PE 24:0_16:1

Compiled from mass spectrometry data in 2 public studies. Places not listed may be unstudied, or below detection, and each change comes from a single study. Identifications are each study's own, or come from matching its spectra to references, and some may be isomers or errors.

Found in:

  A549 cells (Homo sapiens); 1 study
  A549 cells (Homo sapiens with Rickettsia parkeri); 1 study
  ear skin (Mus musculus); 1 study